**Spastin (SPAST) in Sus scrofa [Q719N1]**

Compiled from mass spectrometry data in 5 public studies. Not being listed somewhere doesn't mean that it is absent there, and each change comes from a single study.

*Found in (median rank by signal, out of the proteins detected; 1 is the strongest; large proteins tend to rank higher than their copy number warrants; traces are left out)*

cerebral cortex [#3100 of 4600 (1 study)]
pancreas [#4500 of 6900 (1 study)]
pancreatic ductal organoids [#4900 of 8300 (1 study)]
pituitary gland [#4400 of 6400 (1 study)]

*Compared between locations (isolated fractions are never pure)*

jejunum vs proximal colon, in gastrointestinal mucus of adult pig: 1.3-fold lower (n=3)